PSD2, Phosphatidylserine decarboxylase proenzyme 2 in Oryza sativa

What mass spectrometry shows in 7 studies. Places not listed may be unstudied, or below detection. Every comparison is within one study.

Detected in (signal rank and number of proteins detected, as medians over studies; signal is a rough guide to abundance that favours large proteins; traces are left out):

- leaf (Oryza sativa with Magnaporthe oryzae)	rank 1100 of 2300 (1 study)
- leaf	rank 2000 of 6200 (5 studies, 860 to 3600)

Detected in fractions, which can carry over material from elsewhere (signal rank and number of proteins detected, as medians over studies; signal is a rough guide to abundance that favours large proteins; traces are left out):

- leaf, plasma membrane	rank 590 of 2000 (1 study)

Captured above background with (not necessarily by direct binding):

- pull-down from GPX1-overexpressing line vs wild type, in pull-downs from native extracts of 2-week-old rice seedlings: 4.3x (n=3)

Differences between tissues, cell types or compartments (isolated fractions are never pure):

- seed vs leaf, in Oryza sativa: 4.5x lower (n=3)